**Macaca fascicularis SNX4, Sorting nexin 4 [A0A7N9CNC1]**

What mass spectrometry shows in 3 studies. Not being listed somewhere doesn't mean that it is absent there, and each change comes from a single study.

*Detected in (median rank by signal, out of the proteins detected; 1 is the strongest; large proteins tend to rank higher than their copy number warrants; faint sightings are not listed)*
• cerebral cortex [#1600 of 5300 (1 study)]
• spinal cord [#1900 of 5200 (1 study)]
• liver [#2100 of 4300 (1 study)]

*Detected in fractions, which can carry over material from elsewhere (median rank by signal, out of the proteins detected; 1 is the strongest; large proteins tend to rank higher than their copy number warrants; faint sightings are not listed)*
• cerebral cortex, synaptosomes [#2000 of 7900 (1 study)]